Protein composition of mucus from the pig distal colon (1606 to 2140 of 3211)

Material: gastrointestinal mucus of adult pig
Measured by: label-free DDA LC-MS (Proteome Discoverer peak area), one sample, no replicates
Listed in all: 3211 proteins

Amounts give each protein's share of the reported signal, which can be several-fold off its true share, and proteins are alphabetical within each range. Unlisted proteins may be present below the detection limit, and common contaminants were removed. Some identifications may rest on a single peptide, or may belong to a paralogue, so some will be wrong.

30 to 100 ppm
A0A287ATV8, ATP synthase membrane subunit 6.8PL
ACADL, Long-chain specific acyl-CoA dehydrogenase, mitochondrial
ACTL6A, Actin like 6A
ALDH16A1, Aldehyde dehydrogenase 16 family member A1
ALDH1A2, Aldehyde dehydrogenase 1 family member A2
ALYREF, Aly/REF export factor
AMT, Aminomethyltransferase
ANKS1A, Ankyrin repeat and sterile alpha motif domain containing 1A
ANP32E, Uncharacterized protein
AP3S1, Clat_adaptor_s domain-containing protein
APPL1, Uncharacterized protein
ARID1A, AT-rich interaction domain 1A
ARPIN, Uncharacterized protein
ATL2, Atlastin GTPase 2
ATP6V0A1, ATPase H+ transporting V0 subunit a1
B4GALT1, Beta-1,4-galactosyltransferase 1
B4GALT4, Beta-1,4-galactosyltransferase 4
BDH2, 3-hydroxybutyrate dehydrogenase 2
BIN2, Bridging integrator 2
CAPRIN1, Cell cycle associated protein 1
CASD1, CAS1 domain containing 1
CASP10, Caspase 10
CASP7, Caspase 7
CD9, Tetraspanin
CEP192, Centrosomal protein 192
CES3, Carboxylic ester hydrolase
CHD4, Uncharacterized protein
CKM, Creatine kinase M-type
CMAH, Cytidine monophospho-N-acetylneuraminic acid hydroxylase
CMPK2, Cytidine/uridine monophosphate kinase 2
CSE1L, Chromosome segregation 1 like
CTNNBL1, DUF1716 domain-containing protein
CTPS1, CTP synthase
CZIB, CXXC motif containing zinc binding protein
DARS2, Aspartyl-tRNA synthetase 2, mitochondrial
DCTN1, CAP-Gly domain-containing protein
DCXR, Dicarbonyl and L-xylulose reductase
DHRS1, Dehydrogenase/reductase 1
DNM3, Dynamin 3
DR1, Down-regulator of transcription 1
DYNC1LI2, Dynein cytoplasmic 1 light intermediate chain 2
EIF1, Eukaryotic translation initiation factor 1
EIF2AK2, Eukaryotic translation initiation factor 2 alpha kinase 2
EMC1, ER membrane protein complex subunit 1
ENTPD5, Ectonucleoside triphosphate diphosphohydrolase 5 (inactive)
ESYT2, Extended synaptotagmin 2
EXOSC6, Exosome component 6
FAM98A, Family with sequence similarity 98 member A
FERMT3, Fermitin family member 3
FKBP1A, Uncharacterized protein
GALK1, Galactokinase
GALNT6, Polypeptide N-acetylgalactosaminyltransferase
GOLGA5, Golgin A5
GRB2, Growth factor receptor bound protein 2
GSTK1, Glutathione S-transferase kappa
H6PD, Hexose-6-phosphate dehydrogenase/glucose 1-dehydrogenase
HEATR3, HEAT repeat containing 3
HEBP1, Heme-binding protein 1
HEXA, Beta-hexosaminidase
HEXB, Beta-hexosaminidase
HMGCS1, 3-hydroxy-3-methylglutaryl-CoA synthase 1
HMOX1, Heme oxygenase 1
HOXB13, Homeobox B13
HTRA2, HtrA serine peptidase 2
IGF2BP2, Insulin like growth factor 2 mRNA binding protein 2
INF2, Uncharacterized protein
LAGE3, Uncharacterized protein
LBR, Lamin-B receptor
LOC100153446, Alpha-amylase
LOC100738425, Multidrug resistance-associated protein 4
LOC102163838, Non-secretory ribonuclease
LONP2, Lon peptidase 2, peroxisomal
LRBA, LPS responsive beige-like anchor protein
LSM6, LSM6 homolog, U6 small nuclear RNA and mRNA degradation associated
MCEE, Methylmalonyl-CoA epimerase
MCM5, Minichromosome maintenance complex component 5
MEF2D, Myocyte enhancer factor 2D
MRPL19, 39S ribosomal protein L19, mitochondrial
MRPL3, Large ribosomal subunit protein uL3m
MRPL37, 39S ribosomal protein L37, mitochondrial
MRPL40, Uncharacterized protein
MRPS27, Mitochondrial ribosomal protein S27
MRPS9, 28S ribosomal protein S9, mitochondrial
MRRF, Mitochondrial ribosome recycling factor
MSMB, Beta-microseminoprotein
NAMPT, Nicotinamide phosphoribosyltransferase
NAXD, ATP-dependent (S)-NAD(P)H-hydrate dehydratase
NCKAP1, NCK associated protein 1
NIT2, Nitrilase family member 2
NPC1, NPC intracellular cholesterol transporter 1
NPL, N-acetylneuraminate lyase
NQO1, Uncharacterized protein
NRAS, GTPase NRas
NUP210, Nucleoporin 210
NUTF2, Nuclear transport factor 2
OGT, UDP-N-acetylglucosamine--peptide N-acetylglucosaminyltransferase 110 kDa subunit
OSBP, Oxysterol-binding protein
OSTF1, Osteoclast-stimulating factor 1
PADI2, Peptidyl arginine deiminase 2
PAFAH1B1, Platelet-activating factor acetylhydrolase IB subunit alpha
PARVA, Parvin alpha
PCK1, Phosphoenolpyruvate carboxykinase, cytosolic [GTP]
PFKL, 6-phosphofructokinase
PGLYRP1, Peptidoglycan-recognition protein
PGM5, Phosphoglucomutase 5
PGRMC1, Membrane-associated progesterone receptor component 1
PPID, Peptidylprolyl isomerase D
PPIL1, Peptidyl-prolyl cis-trans isomerase
PPM1A, Protein phosphatase, Mg2+/Mn2+ dependent 1A
PPP2R2A, Serine/threonine-protein phosphatase 2A 55 kDa regulatory subunit B alpha isoform
PRUNE1, Prune exopolyphosphatase 1
PSAP, Prosaposin
PSMB9, Proteasome subunit beta
PSMD4, Proteasome 26S subunit, non-ATPase 4
PSPC1, Paraspeckle component 1
PTGES2, Prostaglandin E synthase 2
PTGR1, Prostaglandin reductase 1
QDPR, Dihydropteridine reductase
RAB13, Uncharacterized protein
RAB9A, RAB9A, member RAS oncogene family
RALY, RALY heterogeneous nuclear ribonucleoprotein
REG4, Uncharacterized protein
RIPK1, Receptor interacting serine/threonine kinase 1
ROCK2, Rho-associated protein kinase 2
RPE, Uncharacterized protein
RPL22L1, Uncharacterized protein
RTN3, Reticulon
S100A8, Protein S100
SDCBP2, Syndecan binding protein 2
SEC24A, Protein transport protein Sec24A isoform 1
SEC24B, Protein transport protein Sec24B isoform b
SEC63, SEC63 homolog, protein translocation regulator
SERPINF1, Pigment epithelium-derived factor
SF3B2, Splicing factor 3b subunit 2
SHMT1, Serine hydroxymethyltransferase 1
SLC4A4, Anion exchange protein
SMC3, Structural maintenance of chromosomes protein
SORL1, Sortilin related receptor 1
SPINT1, Serine peptidase inhibitor, Kunitz type 1
SQSTM1, Sequestosome 1
STAT3, Signal transducer and activator of transcription
SUGT1, SGT1 homolog, MIS12 kinetochore complex assembly cochaperone
THRAP3, Thyroid hormone receptor associated protein 3
TJP3, Tight junction protein 3
TMED4, Transmembrane p24 trafficking protein 4
TMED9, Transmembrane p24 trafficking protein 9
TRIM16, Uncharacterized protein
TSN, Translin
UFL1, Uncharacterized protein
UROD, Uroporphyrinogen_deCOase domain-containing protein
USP10, Ubiquitin specific peptidase 10
USP15, Ubiquitin carboxyl-terminal hydrolase
ZC3H4, Zinc finger CCCH-type containing 4

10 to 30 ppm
A0A5G2RCM9, Uncharacterized protein
AARS2, Alanyl-tRNA synthetase 2, mitochondrial
ABCB10, ATP binding cassette subfamily B member 10
ABCE1, ATP binding cassette subfamily E member 1
ABHD16A, Abhydrolase domain containing 16A
ACADSB, Acyl-CoA dehydrogenase short/branched chain
ACOT13, Acyl-CoA thioesterase 13
ACTR1A, Actin related protein 1A
AFDN, Afadin, adherens junction formation factor
AFM, Afamin
AKAP12, A-kinase anchoring protein 12
ALG5, Glyco_trans_2-like domain-containing protein
ALG9, Uncharacterized protein
ANAPC7, Anaphase promoting complex subunit 7
ANKFY1, Ankyrin repeat and FYVE domain containing 1
ANXA8, Annexin
AP1M1, AP-1 complex subunit mu-1
APEH, Acylamino-acid-releasing enzyme
APEX1, DNA-(apurinic or apyrimidinic site) lyase
ARFGAP3, ADP ribosylation factor GTPase activating protein 3
ARHGAP12, Rho GTPase activating protein 12
ARHGAP18, Rho GTPase activating protein 18
ARHGAP27, Rho GTPase activating protein 27
ARL8A, ADP ribosylation factor like GTPase 8A
ARL8B, ADP ribosylation factor like GTPase 8B
ASPA, Aspartoacylase
ATAD1, ATPase family AAA domain containing 1
ATP11B, Uncharacterized protein
ATP13A1, Cation-transporting ATPase
ATP5ME, ATP synthase F(0) complex subunit e, mitochondrial
ATP6V1C1, V-type proton ATPase subunit C
ATP6V1E1, ATPase H+ transporting V1 subunit E1
ATP6V1F, V-type proton ATPase subunit F
ATXN2L, Ataxin 2 like
BAIAP2L1, BAI1 associated protein 2 like 1
BCAT2, Branched-chain-amino-acid aminotransferase, mitochondrial
BCL2L13, BCL2 like 13
BCLAF1, BCL2 associated transcription factor 1
BLMH, Bleomycin hydrolase
BNIP1, BCL2 interacting protein 1
BPIFB2, BPI2 domain-containing protein
BROX, BRO1 domain and CAAX motif containing
BUD31, BUD31 homolog
BZW2, Basic leucine zipper and W2 domains 2
C1QC, Complement C1q C chain
CA12, Carbonic anhydrase 12
CAD, Carbamoyl-phosphate synthetase 2, aspartate transcarbamylase, and dihydroorotase
CALD1, Caldesmon 1
CANT1, Calcium activated nucleotidase 1
CASP1, Caspase-1
CCDC110, Uncharacterized protein
CCDC162P, DUF4549 domain-containing protein
CCDC43, Coiled-coil domain containing 43
CCDC6, Coiled-coil domain containing 6
CD2BP2, CD2 antigen cytoplasmic tail-binding protein 2
CD47, Leukocyte surface antigen CD47
cd74, CD74 antigen
CDCP1, CUB domain containing protein 1
CDK2AP1, Cyclin-dependent kinase 2-associated protein
CDK5RAP3, CDK5 regulatory subunit associated protein 3
CDNF, Uncharacterized protein
CDX2, Homeobox domain-containing protein
CERS2, Ceramide synthase 2
CHMP4C, Charged multivesicular body protein 4C
CHST4, Sulfotransferase
CLASP2, Uncharacterized protein
CLCA4, Chloride channel accessory 4
CLEC3B, C-type lectin domain family 3 member B
CLRN3, Clarin 3
CLU, Clusterin
CMBL, Carboxymethylenebutenolidase homolog
CNN1, Calponin-1
COASY, Bifunctional coenzyme A synthase
COLGALT1, Collagen beta(1-O)galactosyltransferase 1
COMMD10, COMM domain containing 10
COPG2, Coatomer subunit gamma
COPS2, COP9 constitutive photomorphogenic-like subunit 2
CREM, cAMP responsive element modulator
CRKL, CRK like proto-oncogene, adaptor protein
CSDE1, Cold shock domain containing E1
CSTB, Cystatin-B
CTCF, CCCTC-binding factor
CTPS2, CTP synthase 2
CTTN, Cortactin
CUL5, Cullin 5
CYP51A1, Lanosterol 14-alpha demethylase
DAD1, Dolichyl-diphosphooligosaccharide--protein glycosyltransferase subunit DAD1
DDX19B, DEAD-box helicase 19B
DDX42, DEAD-box helicase 42
DHDH, Trans-1,2-dihydrobenzene-1,2-diol dehydrogenase
DHODH, Dihydroorotate dehydrogenase (quinone), mitochondrial
DHX16, Pre-mRNA-splicing factor ATP-dependent RNA helicase DHX16
DHX8, DEAH-box helicase 8
DIAPH1, Diaphanous related formin 1
DIS3, DIS3 homolog, exosome endoribonuclease and 3'-5' exoribonuclease
DNAH5, Dynein axonemal heavy chain 5
DNAJC10, DnaJ heat shock protein family (Hsp40) member C10
DNAJC8, DnaJ heat shock protein family (Hsp40) member C8
DPEP1, Dipeptidase 1
DPY30, Dpy-30 histone methyltransferase complex regulatory subunit
DRAP1, DR1 associated protein 1
DTD1, Uncharacterized protein
DUOXA2, Uncharacterized protein
DYT1, Torsin
ECHDC3, Enoyl-CoA hydratase domain containing 3
EEA1, Early endosome antigen 1
EHD2, EH domain containing 2
EHD4, EH domain containing 4
EIF3F, Eukaryotic translation initiation factor 3 subunit F
EIF4B, Eukaryotic translation initiation factor 4B
EIF4E, Eukaryotic translation initiation factor 4E
EIF4G2, Eukaryotic translation initiation factor 4 gamma 2
EIF4G3, Eukaryotic translation initiation factor 4 gamma 3
ELAC2, Uncharacterized protein
ELMO2, Engulfment and cell motility 2
EMILIN1, Elastin microfibril interfacer 1
EML4, EMAP like 4
EPB41, Erythrocyte membrane protein band 4.1
EPB41L2, Erythrocyte membrane protein band 4.1 like 2
EPS15, Epidermal growth factor receptor pathway substrate 15
EPS8, Epidermal growth factor receptor pathway substrate 8
ERMP1, Endoplasmic reticulum metallopeptidase 1
ERO1A, ERO1-like protein alpha
ESRP1, Epithelial splicing regulatory protein 1
ETF1, Eukaryotic peptide chain release factor subunit 1 isoform 1
EXOC4, Exocyst complex component 4
FABP5, FABP domain-containing protein
FAH, Fumarylacetoacetase
FAM49B, Uncharacterized protein
FBLN1, Fibulin-1
FCGRT, Fc fragment of IgG receptor and transporter
FDFT1, Farnesyl-diphosphate farnesyltransferase 1
FDXR, Ferredoxin reductase
FKBP5, Peptidylprolyl isomerase
FNTA, Farnesyltransferase, CAAX box, alpha
FRK, Tyrosine-protein kinase
GALNT1, Polypeptide N-acetylgalactosaminyltransferase
GALNT2, Polypeptide N-acetylgalactosaminyltransferase
GALNT5, Polypeptide N-acetylgalactosaminyltransferase
GALT, Galactose-1-phosphate uridylyltransferase
GAPVD1, GTPase activating protein and VPS9 domains 1
GBP2, Uncharacterized protein
GCC2, GRIP and coiled-coil domain containing 2
GGA3, Golgi associated, gamma adaptin ear containing, ARF binding protein 3
GGCX, Gamma-glutamyl carboxylase
GLCE, Glucuronic acid epimerase
GLO1, Lactoylglutathione lyase
GLUL, Glutamine synthetase
GNA11, Guanine nucleotide-binding protein subunit alpha-11
GNPDA1, Glucosamine-6-phosphate isomerase
GNPDA2, Glucosamine-6-phosphate isomerase
GPD1, Glycerol-3-phosphate dehydrogenase
GPNMB, Glycoprotein nmb
GPRC5A, G protein-coupled receptor class C group 5 member A
GPS1, G protein pathway suppressor 1
GPX1, Glutathione peroxidase
GPX4, Phospholipid hydroperoxide glutathione peroxidase
GSPT1, Eukaryotic peptide chain release factor GTP-binding subunit ERF3A isoform 1
GYS1, Uncharacterized protein
HAAO, 3-hydroxyanthranilate 3,4-dioxygenase
HACD2, Very-long-chain (3R)-3-hydroxyacyl-CoA dehydratase
HDHD5, Haloacid dehalogenase like hydrolase domain containing 5
HELZ2, Helicase with zinc finger 2
HID1, HID1 domain containing
HSD3B7, Hydroxy-delta-5-steroid dehydrogenase, 3 beta- and steroid delta-isomerase 7
HSDL1, Hydroxysteroid dehydrogenase like 1
HTATIP2, HIV-1 Tat interactive protein 2
IBA57, Uncharacterized protein
IKBKB, Inhibitor of nuclear factor kappa B kinase subunit beta
IPO9, Importin 9
IRF3, Interferon regulatory factor 3
IRGQ, Immunity related GTPase Q
ISG15, Ubiquitin-like modifier
ITGA3, Integrin subunit alpha 3
IYD, Iodotyrosine deiodinase 1
KDM1A, Lysine-specific histone demethylase
KDSR, 3-ketodihydrosphingosine reductase
KIAA0319L, KIAA0319 like
KMO, Kynurenine 3-monooxygenase
KNG1, Kininogen 1
KPNA2, Importin subunit alpha
KYAT3, Kynurenine aminotransferase 3
LANCL2, LanC like 2
LGALS9, Galectin
LHPP, Phospholysine phosphohistidine inorganic pyrophosphate phosphatase
LIN7C, Lin-7 homolog C, crumbs cell polarity complex component
LNPEP, Uncharacterized protein
LOC100157017, Uncharacterized protein
LOC102167522, Uncharacterized protein
LOC110258087, alpha-1,2-Mannosidase
LOC110258309, C1q domain-containing protein
LRPAP1, Alpha-2-macroglobulin receptor-associated protein
LSM7, LSM7 homolog, U6 small nuclear RNA and mRNA degradation associated
LUM, Lumican
LXN, Latexin
LZTFL1, Leucine zipper transcription factor like 1
MAGOH, Mago homolog, exon junction complex subunit
MANBAL, Protein MANBAL isoform X1
MAP2K2, Uncharacterized protein
MBLAC1, Metallo-beta-lactamase domain containing 1
MBNL1, Muscleblind like splicing regulator 1
MCM2, DNA helicase
MCM4, DNA helicase
MCM6, DNA helicase
MCM7, DNA replication licensing factor MCM7
MGAT1, Mannosyl (alpha-1,3-)-glycoprotein beta-1,2-N-acetylglucosaminyltransferase
MRPL4, Mitochondrial ribosomal protein L4
MRPL41, Mitochondrial ribosomal protein L41
MRPL9, Mitochondrial ribosomal protein L9
MRPS35, MRP-S28 domain-containing protein
MRPS7, 28S ribosomal protein S7, mitochondrial
MT-ND5, NADH-ubiquinone oxidoreductase chain 5
MTA1, Metastasis associated 1
MTA3, Metastasis associated 1 family member 3
MTTP, Microsomal triglyceride transfer protein large subunit
MVK, Mevalonate kinase
MX2, Interferon-induced GTP-binding protein Mx2
MYO1C, Myosin IC
MYO5A, Myosin VA
NADK2, NAD kinase 2, mitochondrial
NAGA, Alpha-galactosidase
NAPG, NSF attachment protein gamma
NCBP1, Nuclear cap binding protein subunit 1
NCCRP1, Non-specific cytotoxic cell receptor protein 1 homolog (zebrafish)
NDUFAB1, NADH:ubiquinone oxidoreductase subunit AB1
NECAP2, NECAP endocytosis associated 2
NFYA, Nuclear transcription factor Y subunit alpha
NIPSNAP3A, Nipsnap homolog 3A
NMT1, N-myristoyltransferase 1
NOX1, NADPH oxidase 1
NPLOC4, NPL4 homolog, ubiquitin recognition factor
NRBP1, Nuclear receptor binding protein 1
NSFL1C, NSFL1 cofactor
NUDCD2, NudC domain containing 2
NUDT5, Nudix hydrolase 5
NUP133, Nucleoporin 133
NUP205, Nucleoporin 205
NUP54, Nucleoporin 54
OPA1, OPA1 mitochondrial dynamin like GTPase
OSBPL10, Oxysterol-binding protein
OSBPL11, Oxysterol-binding protein
OTULINL, OTU deubiquitinase with linear linkage specificity like
OXA1L, OXA1L mitochondrial inner membrane protein
OXSM, 3-oxoacyl-ACP synthase, mitochondrial
PACSIN2, Protein kinase C and casein kinase substrate in neurons 2
PAG1, Phosphoprotein membrane anchor with glycosphingolipid microdomains 1
PARP4, Poly(ADP-ribose) polymerase family member 4
PC, Pyruvate carboxylase
PCYT2, Ethanolamine-phosphate cytidylyltransferase isoform 1
PDCD10, Programmed cell death 10
PDCD5, Programmed cell death 5
PEF1, Penta-EF-hand domain containing 1
PIGU, Phosphatidylinositol glycan anchor biosynthesis class U
PIK3C2A, Phosphatidylinositol-4-phosphate 3-kinase catalytic subunit type 2 alpha
PKN3, Protein kinase N3
PLCB3, 1-phosphatidylinositol 4,5-bisphosphate phosphodiesterase
PLCG2, 1-phosphatidylinositol 4,5-bisphosphate phosphodiesterase gamma
PMM2, Uncharacterized protein
PPP3CA, Serine/threonine-protein phosphatase
PPP3CB, Serine/threonine-protein phosphatase
PPP4R2, Protein phosphatase 4 regulatory subunit 2
PPP6R3, Protein phosphatase 6 regulatory subunit 3
PRKAA1, Non-specific serine/threonine protein kinase
PRKAG1, 5'-AMP-activated protein kinase subunit gamma-1
PRPF19, Uncharacterized protein
PRPF4, Pre-mRNA processing factor 4
PRPF40A, Pre-mRNA processing factor 40 homolog A
PRPS2, Uncharacterized protein
PSMB2, Proteasome subunit beta 2
PSMB7, Proteasome subunit beta type-7
PSMB8, Proteasome subunit beta
PSMD5, Proteasome 26S subunit, non-ATPase 5
PSMD9, PDZ domain-containing protein
PTCD3, Pentatricopeptide repeat domain 3
PTPN1, Tyrosine-protein phosphatase non-receptor type
purH, 5-aminoimidazole-4-carboxamide ribonucleotide formyltransferase/IMP cyclohydrolase
PUS1, Pseudouridine synthase 1
PYM1, PYM homolog 1, exon junction complex associated factor
QRSL1, Glutamyl-tRNA(Gln) amidotransferase subunit A, mitochondrial
QSOX1, Sulfhydryl oxidase
RAB18, RAB18, member RAS oncogene family
RABEP2, Rabaptin, RAB GTPase binding effector protein 2
RANBP1, RAN binding protein 1
RANBP2, RAN binding protein 2
RANBP3, RAN binding protein 3
RAP2A, Ras-related protein Rap-2a
RAP2C, RAP2C, member of RAS oncogene family
RBBP7, RB binding protein 7, chromatin remodeling factor
RBM14, RNA binding motif protein 14
RCC1, Regulator of chromosome condensation 1
RDH11, Uncharacterized protein
RETNLB, Resistin-like beta
REXO2, Oligoribonuclease, mitochondrial
RFC4, Replication factor C subunit 4
RPA1, Replication protein A1
RPRD1B, Regulation of nuclear pre-mRNA domain containing 1B
RRP12, Ribosomal RNA processing 12 homolog
RSC1A1, Regulatory solute carrier protein family 1 member 1
RWDD1, RWD domain containing 1
S100A12, Protein S100-A12
S100A9, Uncharacterized protein
SART1, Spliceosome associated factor 1, recruiter of U4/U6.U5 tri-snRNP
SCYL2, SCY1 like pseudokinase 2
SEC61B, Protein transport protein Sec61 subunit beta
SERPINF2, Serpin family F member 2
SERPING1, Serpin family G member 1
SF3A1, Splicing factor 3a subunit 1
SF3A3, Splicing factor 3a subunit 3
SGSM3, Small G protein signaling modulator 3
SGTA, Small glutamine rich tetratricopeptide repeat containing alpha
SKIV2L, Ski2 like RNA helicase
SLC25A22, Mitochondrial glutamate carrier 1 isoform X1
SLC27A4, Solute carrier family 27 member 4
SLC39A11, Solute carrier family 39 member 11
SLC3A2, Solute carrier family 3 member 2
SLC41A1, Solute carrier family 41 member 1
SLC6A14, Uncharacterized protein
SMARCA5, SWI/SNF related, matrix associated, actin dependent regulator of chromatin, subfamily a, member 5
SMARCD2, Uncharacterized protein
SMC1A, Structural maintenance of chromosomes protein
SMPD2, Sphingomyelin phosphodiesterase 2
SMS, Spermine synthase
SNAPIN, SNARE-associated protein Snapin
SNRPA1, Small nuclear ribonucleoprotein polypeptide A'
SNX4, Sorting nexin 4
SORT1, Sortilin
SPON1, Spondin 1
SPTLC1, Serine palmitoyltransferase long chain base subunit 1
SRP14, Signal recognition particle 14
SRP54, Signal recognition particle 54 kDa protein
SRPK1, SRSF protein kinase 1
SRSF10, Serine and arginine rich splicing factor 10
ST14, Suppressor of tumorigenicity 14 protein homolog
STX4, Syntaxin 4
SUN2, Sad1 and UNC84 domain containing 2
SURF4, Surfeit 4
SYAP1, Synapse associated protein 1
SYMPK, Symplekin
SYNE2, Spectrin repeat containing nuclear envelope protein 2
TBCD, TFCD_C domain-containing protein
TBL2, Transducin beta like 2
TDRD12, C3H1-type domain-containing protein
TERB1, Telomere repeat binding bouquet formation protein 1
THOC1, THO complex 1
THOC7, THO complex 7
THOP1, Thimet oligopeptidase
THYN1, Thymocyte nuclear protein 1
TIMM10, Translocase of inner mitochondrial membrane 10
TKFC, Triokinase/FMN cyclase
TMEM30A, Cell cycle control protein
TMPPE, Transmembrane protein with metallophosphoesterase domain
TMPRSS2, Transmembrane serine protease 2
TMPRSS4, Transmembrane serine protease 4
TMTC2, Transmembrane O-mannosyltransferase targeting cadherins 2
TPD52L2, TPD52 like 2
TPP2, Tripeptidyl peptidase 2
TRAPPC11, Trafficking protein particle complex 11
TRAPPC12, Trafficking protein particle complex 12
TTC39A, Tetratricopeptide repeat domain 39A
TWF2, Twinfilin actin binding protein 2
TXNIP, Thioredoxin-interacting protein
TXNRD2, Uncharacterized protein
UBE2K, Ubiquitin conjugating enzyme E2 K
UBQLN4, Ubiquilin 4
UBR4, Ubiquitin protein ligase E3 component n-recognin 4
UCHL5, Ubiquitin carboxyl-terminal hydrolase
UEVLD, UEV and lactate/malate dehyrogenase domains
UFD1, Ubiquitin recognition factor in ER associated degradation 1
UMPS, Uridine 5'-monophosphate synthase
UQCR10, Ubiquinol-cytochrome c reductase complex
USH1C, USH1 protein network component harmonin
UTRN, Utrophin
VAT1, Synaptic vesicle membrane protein VAT-1 homolog
VMA21, Vacuolar ATPase assembly integral membrane protein VMA21
VTN, Vitronectin
XPO7, Exportin 7
XRCC5, X-ray repair cross-complementing protein 5
XRCC6, X-ray repair cross complementing 6
YTHDF2, YTH N6-methyladenosine RNA binding protein 2
ZBTB8OS, Protein archease isoform 1
ZC3H18, Zinc finger CCCH-type containing 18
ZZEF1, Zinc finger ZZ-type and EF-hand domain containing 1